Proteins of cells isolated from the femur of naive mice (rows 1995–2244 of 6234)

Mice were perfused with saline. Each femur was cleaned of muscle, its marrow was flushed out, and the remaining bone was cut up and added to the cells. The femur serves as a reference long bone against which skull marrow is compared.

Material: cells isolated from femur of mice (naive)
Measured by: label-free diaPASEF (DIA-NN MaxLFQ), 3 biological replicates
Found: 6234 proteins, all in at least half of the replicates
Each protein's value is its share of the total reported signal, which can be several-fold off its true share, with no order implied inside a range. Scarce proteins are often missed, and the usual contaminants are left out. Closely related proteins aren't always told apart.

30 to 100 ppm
{"Symbol": "Abcf1", "Protein": "ATP-binding cassette sub-family F member 1"}
{"Symbol": "Ace2", "Protein": "Angiotensin-converting enzyme 2"}
{"Symbol": "Acot7", "Protein": "Cytosolic acyl coenzyme A thioester hydrolase"}
{"Symbol": "Acp2", "Protein": "Lysosomal acid phosphatase"}
{"Symbol": "Acsf2", "Protein": "Medium-chain acyl-CoA ligase ACSF2, mitochondrial"}
{"Symbol": "Actr5", "Protein": "Actin-related protein 5"}
{"Symbol": "Adcy9", "Protein": "Adenylate cyclase type 9"}
{"Symbol": "Add2", "Protein": "Beta-adducin"}
{"Symbol": "Adrm1", "Protein": "Proteasomal ubiquitin receptor ADRM1"}
{"Symbol": "Agfg2", "Protein": "Arf-GAP domain and FG repeat-containing protein 2"}
{"Symbol": "Ahcyl2/Ahcyl1", "Protein": "Putative adenosylhomocysteinase 3"}
{"Symbol": "Anxa4", "Protein": "Annexin A4"}
{"Symbol": "Ap2a1", "Protein": "AP-2 complex subunit alpha-1"}
{"Symbol": "Ap2s1", "Protein": "AP-2 complex subunit sigma"}
{"Symbol": "Apoh", "Protein": "Beta-2-glycoprotein 1"}
{"Symbol": "Arhgap29", "Protein": "Rho GTPase-activating protein 29"}
{"Symbol": "Arpc5l", "Protein": "Actin-related protein 2/3 complex subunit 5-like protein"}
{"Symbol": "Arrb1", "Protein": "Beta-arrestin-1"}
{"Symbol": "As3mt", "Protein": "Arsenite methyltransferase"}
{"Symbol": "Atcay", "Protein": "Caytaxin"}
{"Symbol": "Atp6v1d", "Protein": "V-type proton ATPase subunit D"}
{"Symbol": "Atxn10", "Protein": "Ataxin-10"}
{"Symbol": "Bak1", "Protein": "Bcl-2 homologous antagonist/killer"}
{"Symbol": "Bola1", "Protein": "BolA-like protein 1"}
{"Symbol": "Brd4", "Protein": "Bromodomain-containing protein 4"}
{"Symbol": "Cars1", "Protein": "Cysteine--tRNA ligase, cytoplasmic"}
{"Symbol": "Casp6", "Protein": "Caspase-6"}
{"Symbol": "Cbx1", "Protein": "Chromobox protein homolog 1"}
{"Symbol": "Ccdc6", "Protein": "Coiled-coil domain-containing protein 6"}
{"Symbol": "Ccs", "Protein": "Copper chaperone for superoxide dismutase"}
{"Symbol": "Cd48", "Protein": "CD48 antigen"}
{"Symbol": "Cebpe", "Protein": "CCAAT/enhancer-binding protein epsilon"}
{"Symbol": "Chmp3", "Protein": "Charged multivesicular body protein 3"}
{"Symbol": "Chrac1", "Protein": "Chromatin accessibility complex protein 1"}
{"Symbol": "Cisd1", "Protein": "CDGSH iron-sulfur domain-containing protein 1"}
{"Symbol": "Ckap5", "Protein": "Cytoskeleton-associated protein 5"}
{"Symbol": "Cltb", "Protein": "Clathrin light chain B"}
{"Symbol": "Cnot3", "Protein": "CCR4-NOT transcription complex subunit 3"}
{"Symbol": "Cnpy4", "Protein": "Protein canopy homolog 4"}
{"Symbol": "Copb1", "Protein": "Coatomer subunit beta"}
{"Symbol": "Cope", "Protein": "Coatomer subunit epsilon"}
{"Symbol": "Copg2", "Protein": "Coatomer subunit gamma-2"}
{"Symbol": "Cops6", "Protein": "COP9 signalosome complex subunit 6"}
{"Symbol": "Cpne2", "Protein": "Copine-2"}
{"Symbol": "Csf2ra", "Protein": "Granulocyte-macrophage colony-stimulating factor receptor subunit alpha"}
{"Symbol": "Ctsc", "Protein": "Dipeptidyl peptidase 1"}
{"Symbol": "Cyth4", "Protein": "Cytohesin-4"}
{"Symbol": "Ddx42", "Protein": "ATP-dependent RNA helicase DDX42"}
{"Symbol": "Denr", "Protein": "Density-regulated protein"}
{"Symbol": "Dkc1", "Protein": "H/ACA ribonucleoprotein complex subunit DKC1"}
{"Symbol": "Dnajc2", "Protein": "DnaJ homolog subfamily C member 2"}
{"Symbol": "Dnajc25", "Protein": "DnaJ homolog subfamily C member 25"}
{"Symbol": "Dnajc5", "Protein": "DnaJ homolog subfamily C member 5"}
{"Symbol": "Dnpep", "Protein": "Aspartyl aminopeptidase"}
{"Symbol": "Drg1", "Protein": "Developmentally-regulated GTP-binding protein 1"}
{"Symbol": "Ebna1bp2", "Protein": "Probable rRNA-processing protein EBP2"}
{"Symbol": "Ehd4", "Protein": "EH domain-containing protein 4"}
{"Symbol": "Eif1ax", "Protein": "Eukaryotic translation initiation factor 1A, X-chromosomal"}
{"Symbol": "Eif3m", "Protein": "Eukaryotic translation initiation factor 3 subunit M"}
{"Symbol": "Eif6", "Protein": "Eukaryotic translation initiation factor 6"}
{"Symbol": "Elmo1", "Protein": "Engulfment and cell motility protein 1"}
{"Symbol": "Eml4", "Protein": "Echinoderm microtubule-associated protein-like 4"}
{"Symbol": "Entpd1", "Protein": "Ectonucleoside triphosphate diphosphohydrolase 1"}
{"Symbol": "Epdr1", "Protein": "Mammalian ependymin-related protein 1"}
{"Symbol": "Erap1", "Protein": "Endoplasmic reticulum aminopeptidase 1"}
{"Symbol": "Erbin", "Protein": "Erbin"}
{"Symbol": "Ermp1", "Protein": "Endoplasmic reticulum metallopeptidase 1"}
{"Symbol": "Fam162a", "Protein": "Protein FAM162A"}
{"Symbol": "Fbl", "Protein": "rRNA 2'-O-methyltransferase fibrillarin"}
{"Symbol": "Fbll1", "Protein": "RNA 2'-O-methyltransferase FBLL1"}
{"Symbol": "Fes", "Protein": "Tyrosine-protein kinase Fes/Fps"}
{"Symbol": "Fpr2", "Protein": "Formyl peptide receptor 2"}
{"Symbol": "Frg1", "Protein": "Protein FRG1"}
{"Symbol": "Fyb1", "Protein": "FYN-binding protein 1"}
{"Symbol": "G3bp2", "Protein": "Ras GTPase-activating protein-binding protein 2"}
{"Symbol": "Gdi1", "Protein": "Rab GDP dissociation inhibitor alpha"}
{"Symbol": "Ggh", "Protein": "Gamma-glutamyl hydrolase"}
{"Symbol": "Gid8", "Protein": "Glucose-induced degradation protein 8 homolog"}
{"Symbol": "Glrx5", "Protein": "Glutaredoxin-related protein 5, mitochondrial"}
{"Symbol": "Gls", "Protein": "Glutaminase kidney isoform, mitochondrial"}
{"Symbol": "Glyr1", "Protein": "Cytokine-like nuclear factor N-PAC"}
{"Symbol": "Gmpr2", "Protein": "GMP reductase 2"}
{"Symbol": "Gng10", "Protein": "Guanine nucleotide-binding protein G(I)/G(S)/G(O) subunit gamma-10"}
{"Symbol": "Gns", "Protein": "N-acetylglucosamine-6-sulfatase"}
{"Symbol": "Golm1", "Protein": "Golgi membrane protein 1"}
{"Symbol": "Gorasp2", "Protein": "Golgi reassembly-stacking protein 2"}
{"Symbol": "Gp5", "Protein": "Platelet glycoprotein V"}
{"Symbol": "Gpc1", "Protein": "Glypican-1"}
{"Symbol": "Gpd1", "Protein": "Glycerol-3-phosphate dehydrogenase [NAD(+)], cytoplasmic"}
{"Symbol": "Gpkow", "Protein": "G-patch domain and KOW motifs-containing protein"}
{"Symbol": "Grhpr", "Protein": "Glyoxylate reductase/hydroxypyruvate reductase"}
{"Symbol": "Gss", "Protein": "Glutathione synthetase"}
{"Symbol": "Gstm5", "Protein": "Glutathione S-transferase Mu 5"}
{"Symbol": "Gtf2b", "Protein": "Transcription initiation factor IIB"}
{"Symbol": "H2-K1", "Protein": "H-2 class I histocompatibility antigen, K-B alpha chain"}
{"Symbol": "Hdac1", "Protein": "Histone deacetylase 1"}
{"Symbol": "Hgs", "Protein": "Hepatocyte growth factor-regulated tyrosine kinase substrate"}
{"Symbol": "Hibch", "Protein": "3-hydroxyisobutyryl-CoA hydrolase, mitochondrial"}
{"Symbol": "Hmgcl", "Protein": "Hydroxymethylglutaryl-CoA lyase, mitochondrial"}
{"Symbol": "Hpf1", "Protein": "Histone PARylation factor 1"}
{"Symbol": "Htra2", "Protein": "Serine protease HTRA2, mitochondrial"}
{"Symbol": "Isca2", "Protein": "Iron-sulfur cluster assembly 2 homolog, mitochondrial"}
{"Symbol": "Itga4", "Protein": "Integrin alpha-4"}
{"Symbol": "Itsn2", "Protein": "Intersectin-2"}
{"Symbol": "Kel", "Protein": "Kell blood group glycoprotein homolog"}
{"Symbol": "Kpna2", "Protein": "Importin subunit alpha-1"}
{"Symbol": "Letm1", "Protein": "Mitochondrial proton/calcium exchanger protein"}
{"Symbol": "Lox", "Protein": "Protein-lysine 6-oxidase"}
{"Symbol": "Lrrc20", "Protein": "Leucine-rich repeat-containing protein 20"}
{"Symbol": "Map2k3", "Protein": "Dual specificity mitogen-activated protein kinase kinase 3"}
{"Symbol": "Marcks", "Protein": "Myristoylated alanine-rich C-kinase substrate"}
{"Symbol": "Mars1", "Protein": "Methionine--tRNA ligase, cytoplasmic"}
{"Symbol": "Mb", "Protein": "Myoglobin"}
{"Symbol": "Metap2", "Protein": "Methionine aminopeptidase 2"}
{"Symbol": "Micos13", "Protein": "MICOS complex subunit MIC13"}
{"Symbol": "Mix23", "Protein": "Protein MIX23"}
{"Symbol": "Mphosph8", "Protein": "M-phase phosphoprotein 8"}
{"Symbol": "Mrc1", "Protein": "Macrophage mannose receptor 1"}
{"Symbol": "Msh2", "Protein": "DNA mismatch repair protein Msh2"}
{"Symbol": "Msh6", "Protein": "DNA mismatch repair protein Msh6"}
{"Symbol": "Mydgf", "Protein": "Myeloid-derived growth factor"}
{"Symbol": "Myl3", "Protein": "Myosin light chain 3"}
{"Symbol": "Myo5a", "Protein": "Unconventional myosin-Va"}
{"Symbol": "Naa15", "Protein": "N-alpha-acetyltransferase 15, NatA auxiliary subunit"}
{"Symbol": "Nadk", "Protein": "NAD kinase"}
{"Symbol": "Nadsyn1", "Protein": "Glutamine-dependent NAD(+) synthetase"}
{"Symbol": "Ndufb5", "Protein": "NADH dehydrogenase [ubiquinone] 1 beta subcomplex subunit 5, mitochondrial"}
{"Symbol": "Nenf", "Protein": "Neudesin"}
{"Symbol": "Neurog2", "Protein": "Neurogenin-2"}
{"Symbol": "Nif3l1", "Protein": "NIF3-like protein 1"}
{"Symbol": "Nop2", "Protein": "28S rRNA (cytosine-C(5))-methyltransferase"}
{"Symbol": "Nop56", "Protein": "Nucleolar protein 56"}
{"Symbol": "Nup133", "Protein": "Nuclear pore complex protein Nup133"}
{"Symbol": "Nup43", "Protein": "Nucleoporin Nup43"}
{"Symbol": "Nup58", "Protein": "Nucleoporin p58/p45"}
{"Symbol": "Ogt", "Protein": "UDP-N-acetylglucosamine--peptide N-acetylglucosaminyltransferase 110 kDa subunit"}
{"Symbol": "Olfm4", "Protein": "Olfactomedin-4"}
{"Symbol": "Osbp", "Protein": "Oxysterol-binding protein 1"}
{"Symbol": "Otud5", "Protein": "OTU domain-containing protein 5"}
{"Symbol": "Pcca", "Protein": "Propionyl-CoA carboxylase alpha chain, mitochondrial"}
{"Symbol": "Pcnt", "Protein": "Pericentrin"}
{"Symbol": "Pde2a", "Protein": "cGMP-dependent 3',5'-cyclic phosphodiesterase"}
{"Symbol": "Pdhx", "Protein": "Pyruvate dehydrogenase protein X component, mitochondrial"}
{"Symbol": "Pdlim7", "Protein": "PDZ and LIM domain protein 7"}
{"Symbol": "Pef1", "Protein": "Peflin"}
{"Symbol": "Pfdn5", "Protein": "Prefoldin subunit 5"}
{"Symbol": "Pfkp", "Protein": "ATP-dependent 6-phosphofructokinase, platelet type"}
{"Symbol": "Phf3", "Protein": "PHD finger protein 3"}
{"Symbol": "Pin4", "Protein": "Peptidyl-prolyl cis-trans isomerase NIMA-interacting 4"}
{"Symbol": "Plch1", "Protein": "1-phosphatidylinositol 4,5-bisphosphate phosphodiesterase eta-1"}
{"Symbol": "Plek", "Protein": "Pleckstrin"}
{"Symbol": "Pmpca", "Protein": "Mitochondrial-processing peptidase subunit alpha"}
{"Symbol": "Polr2a", "Protein": "DNA-directed RNA polymerase II subunit RPB1"}
{"Symbol": "Polr2c", "Protein": "DNA-directed RNA polymerase II subunit RPB3"}
{"Symbol": "Ppie", "Protein": "Peptidyl-prolyl cis-trans isomerase E"}
{"Symbol": "Ppig", "Protein": "Peptidyl-prolyl cis-trans isomerase G"}
{"Symbol": "Ppox", "Protein": "Protoporphyrinogen oxidase"}
{"Symbol": "Ppp1cb", "Protein": "Serine/threonine-protein phosphatase PP1-beta catalytic subunit"}
{"Symbol": "Ppp1r9b", "Protein": "Neurabin-2"}
{"Symbol": "Prdm2", "Protein": "PR domain-containing 2, with ZNF domain"}
{"Symbol": "Prg2", "Protein": "Bone marrow proteoglycan"}
{"Symbol": "Prorsd1", "Protein": "Prolyl-tRNA synthetase associated domain-containing protein 1"}
{"Symbol": "Pros1", "Protein": "Vitamin K-dependent protein S"}
{"Symbol": "Prpf6", "Protein": "Pre-mRNA-processing factor 6"}
{"Symbol": "Psmd12", "Protein": "26S proteasome non-ATPase regulatory subunit 12"}
{"Symbol": "Pygb", "Protein": "Glycogen phosphorylase, brain form"}
{"Symbol": "Pygm", "Protein": "Glycogen phosphorylase, muscle form"}
{"Symbol": "Q8WUR0", "Protein": "Protein C19orf12 homolog"}
{"Symbol": "QNG1", "Protein": "Queuosine 5'-phosphate N-glycosylase/hydrolase"}
{"Symbol": "Qsox1", "Protein": "Sulfhydryl oxidase 1"}
{"Symbol": "Rab11fip1", "Protein": "Rab11 family-interacting protein 1"}
{"Symbol": "Rab1b", "Protein": "Ras-related protein Rab-1B"}
{"Symbol": "Rad21", "Protein": "Double-strand-break repair protein rad21 homolog"}
{"Symbol": "Ralb", "Protein": "Ras-related protein Ral-B"}
{"Symbol": "Ralgapa2", "Protein": "Ral GTPase-activating protein subunit alpha-2"}
{"Symbol": "Rap1b", "Protein": "Ras-related protein Rap-1b"}
{"Symbol": "Rbm10", "Protein": "RNA-binding protein 10"}
{"Symbol": "Rexo2", "Protein": "Oligoribonuclease, mitochondrial"}
{"Symbol": "Rgcc", "Protein": "Regulator of cell cycle RGCC"}
{"Symbol": "Rgs19", "Protein": "Regulator of G-protein signaling 19"}
{"Symbol": "Rhag", "Protein": "Ammonium transporter Rh type A"}
{"Symbol": "Ribc2", "Protein": "RIB43A-like with coiled-coils protein 2"}
{"Symbol": "Ripk3", "Protein": "Receptor-interacting serine/threonine-protein kinase 3"}
{"Symbol": "Rnf212b", "Protein": "E3 ubiquitin-protein ligase RNF212B"}
{"Symbol": "Rnmt", "Protein": "mRNA cap guanine-N(7) methyltransferase"}
{"Symbol": "Rock1", "Protein": "Rho-associated protein kinase 1"}
{"Symbol": "Rpa2", "Protein": "Replication protein A 32 kDa subunit"}
{"Symbol": "Rpl34", "Protein": "Large ribosomal subunit protein eL34"}
{"Symbol": "Rps27l", "Protein": "Small ribosomal subunit protein eS27-like"}
{"Symbol": "Rtn4", "Protein": "Reticulon-4"}
{"Symbol": "Samsn1", "Protein": "SAM domain-containing protein SAMSN-1"}
{"Symbol": "Sart1", "Protein": "U4/U6.U5 tri-snRNP-associated protein 1"}
{"Symbol": "Sbds", "Protein": "Ribosome maturation protein SBDS"}
{"Symbol": "Scamp2", "Protein": "Secretory carrier-associated membrane protein 2"}
{"Symbol": "Sec14l2", "Protein": "SEC14-like protein 2"}
{"Symbol": "Sec22b", "Protein": "Vesicle-trafficking protein SEC22b"}
{"Symbol": "Septin11", "Protein": "Septin-11"}
{"Symbol": "Serf2", "Protein": "Small EDRK-rich factor 2"}
{"Symbol": "Serpina3m", "Protein": "Serine protease inhibitor A3M"}
{"Symbol": "Serpine2", "Protein": "Glia-derived nexin"}
{"Symbol": "Serping1", "Protein": "Plasma protease C1 inhibitor"}
{"Symbol": "Slco1c1", "Protein": "Solute carrier organic anion transporter family member 1C1"}
{"Symbol": "Smndc1", "Protein": "Survival of motor neuron-related-splicing factor 30"}
{"Symbol": "Snap29", "Protein": "Synaptosomal-associated protein 29"}
{"Symbol": "Snx29", "Protein": "Sorting nexin-29"}
{"Symbol": "Sort1", "Protein": "Sortilin"}
{"Symbol": "Srrm1", "Protein": "Serine/arginine repetitive matrix protein 1"}
{"Symbol": "Ssbp1", "Protein": "Single-stranded DNA-binding protein, mitochondrial"}
{"Symbol": "Stat5a/Stat5b", "Protein": "Signal transducer and activator of transcription 5A"}
{"Symbol": "Strn4", "Protein": "Striatin-4"}
{"Symbol": "Stx12", "Protein": "Syntaxin-12"}
{"Symbol": "Suox", "Protein": "Sulfite oxidase, mitochondrial"}
{"Symbol": "Syf2", "Protein": "Pre-mRNA-splicing factor SYF2"}
{"Symbol": "Syne2", "Protein": "Nesprin-2"}
{"Symbol": "Syne3", "Protein": "Nesprin-3"}
{"Symbol": "Synj2bp", "Protein": "Synaptojanin-2-binding protein"}
{"Symbol": "Tbk1", "Protein": "Serine/threonine-protein kinase TBK1"}
{"Symbol": "Tcirg1", "Protein": "V-type proton ATPase subunit a"}
{"Symbol": "Ten1", "Protein": "CST complex subunit TEN1"}
{"Symbol": "Tlr13", "Protein": "Toll-like receptor 13"}
{"Symbol": "Tomm20", "Protein": "Mitochondrial import receptor subunit TOM20 homolog"}
{"Symbol": "Top2b", "Protein": "DNA topoisomerase 2-beta"}
{"Symbol": "Tra2a", "Protein": "Transformer-2 protein homolog alpha"}
{"Symbol": "Tsc22d4", "Protein": "TSC22 domain family protein 4"}
{"Symbol": "Tubg1/Tubg2", "Protein": "Tubulin gamma-1 chain"}
{"Symbol": "Txndc11", "Protein": "Thioredoxin domain-containing protein 11"}
{"Symbol": "Ubqln2", "Protein": "Ubiquilin-2"}
{"Symbol": "Ufd1", "Protein": "Ubiquitin recognition factor in ER-associated degradation protein 1"}
{"Symbol": "Ulk2", "Protein": "Serine/threonine-protein kinase ULK2"}
{"Symbol": "Upf1", "Protein": "Regulator of nonsense transcripts 1"}
{"Symbol": "Urm1", "Protein": "Ubiquitin-related modifier 1"}
{"Symbol": "Usp4", "Protein": "Ubiquitin carboxyl-terminal hydrolase 4"}
{"Symbol": "Usp9x", "Protein": "Ubiquitin carboxyl-terminal hydrolase 9X"}
{"Symbol": "Vcam1", "Protein": "Vascular cell adhesion protein 1"}
{"Symbol": "Vps25", "Protein": "Vacuolar protein-sorting-associated protein 25"}
{"Symbol": "Vps26a", "Protein": "Vacuolar protein sorting-associated protein 26A"}
{"Symbol": "Vps29", "Protein": "Vacuolar protein sorting-associated protein 29"}
{"Symbol": "Vps4a", "Protein": "Vacuolar protein sorting-associated protein 4A"}
{"Symbol": "Wars1", "Protein": "Tryptophan--tRNA ligase, cytoplasmic"}
{"Symbol": "Washc1", "Protein": "WASH complex subunit 1"}
{"Symbol": "Wdhd1", "Protein": "WD repeat and HMG-box DNA-binding protein 1"}
{"Symbol": "Xdh", "Protein": "Xanthine dehydrogenase/oxidase"}
{"Symbol": "Xpo7", "Protein": "Exportin-7"}
{"Symbol": "Ykt6", "Protein": "Synaptobrevin homolog YKT6"}
{"Symbol": "Yy1", "Protein": "Transcriptional repressor protein YY1"}
{"Symbol": "Zc3h18", "Protein": "Zinc finger CCCH domain-containing protein 18"}
{"Symbol": "Zc3hav1", "Protein": "Zinc finger CCCH-type antiviral protein 1"}
{"Symbol": "Zfand6", "Protein": "AN1-type zinc finger protein 6"}
{"Symbol": "Znf592", "Protein": "Zinc finger protein 592"}
{"Symbol": "Zpr1", "Protein": "Zinc finger protein ZPR1"}